## START domain-containing protein (C29F5.1), Caenorhabditis elegans

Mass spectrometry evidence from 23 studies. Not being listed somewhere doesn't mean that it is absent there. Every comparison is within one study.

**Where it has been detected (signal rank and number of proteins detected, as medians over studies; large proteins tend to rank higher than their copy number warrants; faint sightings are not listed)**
dauer larva | #680 of 3100 (1 study)
whole animal | #960 of 4700 (4 studies, 870 to 1900)
larva | #1000 of 3300 (1 study)
young adult | #1400 of 5200 (2 studies, 1000 to 1700)
whole organism | #1300 of 4100 (6 studies, 1000 to 2800)
whole body | #1500 of 5100 (5 studies, 580 to 2100)
L4 larva | #880 of 1700 (1 study)
adult worm | #1200 of 2100 (1 study)

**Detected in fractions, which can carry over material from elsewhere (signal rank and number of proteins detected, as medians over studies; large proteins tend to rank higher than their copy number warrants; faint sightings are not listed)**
whole-animal lysate, soluble fraction | #840 of 4000 (1 study)

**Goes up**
adult day 10 vs adult day 1, in single whole adult Caenorhabditis elegans worms: 1.5x (n=10)
mobility class C vs mobility class B, in single whole aged Caenorhabditis elegans worms: 1.6x (n=10)
UV-B (60 mJ/cm2, 6 h) vs mock treatment, in whole L1 larvae of Caenorhabditis elegans (wild type N2): 1.6x (n=5)
UV-B (60 mJ/cm2, 6 h) vs mock treatment, in whole L1 larvae of Caenorhabditis elegans lin-52(n771) mutants: 1.5x (n=5)
added Sip1 vs no added chaperone, in insoluble fraction of lysate from non-synchronized hsp-17 deletion Caenorhabditis elegans heated at 37 °C: 2.3x (n=4)

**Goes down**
L3 larvae (exiting dauer) vs dauer larvae, in whole daf-2(e1370) mutant Caenorhabditis elegans larvae: 2.4x (n=3)

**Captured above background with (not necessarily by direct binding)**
TurboID::NPP-14 pull-down vs TurboID::PIE-1 3'UTR control, in TurboID proximity-labelling pull-downs from adult Caenorhabditis elegans: 3.6x (n=3)